Title: Sus scrofa Afadin, adherens junction formation factor (AFDN) [A0A5G2R0R1]

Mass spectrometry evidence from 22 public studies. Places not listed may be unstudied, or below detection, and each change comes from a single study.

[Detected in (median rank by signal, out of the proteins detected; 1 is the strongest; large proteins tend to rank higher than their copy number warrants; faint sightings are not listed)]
- anterior pituitary cells; #620 of 6400 (1 study)
- endometrium; #1000 of 5100 (1 study)
- IPEC-J2 cells (Sus scrofa with Salmonella enterica); #670 of 2100 (1 study)
- lung; #1100 of 4600 (1 study)
- glomerulus; #630 of 1400 (1 study)
- lung; #1100 of 4200 (2 studies, 780 to 1500)
- pancreatic ductal organoids; #1600 of 8300 (1 study)
- right ventricle; #1300 of 5000 (1 study)
- lung lower lobe; #1100 of 3200 (1 study)
- IPEC-J2 cells; #860 of 2000 (1 study)
- ileum; #1100 of 3300 (1 study)
- left atrium; #1400 of 5200 (1 study)
- left ventricle; #1400 of 5000 (1 study)
- right atrium; #1400 of 5200 (1 study)
- lung upper lobe; #1100 of 2900 (1 study)
- caudate nucleus; #1400 of 5100 (1 study)
- longissimus dorsi muscle; #1500 of 5100 (1 study)
- granulosa cells; #1400 of 3700 (2 studies, 660 to 2000)
- liver; #1700 of 5600 (1 study)
- cerebral cortex; #1600 of 4600 (1 study)
- pancreas; #1900 of 6500 (2 studies, 1600 to 2100)
- jejunum; #1400 of 3500 (1 study)
- stomach pylorus; #1300 of 3000 (1 study)
- kidney; #1500 of 3300 (1 study)
- stomach fundus; #1300 of 2400 (1 study)
- breast; #1300 of 2200 (1 study)
- duodenum; #1600 of 3500 (1 study)
- cecum; #1900 of 3500 (1 study)
- heart left ventricle; #1900 of 3500 (1 study)
- distal colon; #2100 of 3200 (1 study)
- proximal colon; #2400 of 3500 (1 study)

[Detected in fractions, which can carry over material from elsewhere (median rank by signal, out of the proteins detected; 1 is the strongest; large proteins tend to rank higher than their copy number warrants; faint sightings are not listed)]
- seminal plasma, extracellular vesicles; #500 of 1800 (1 study)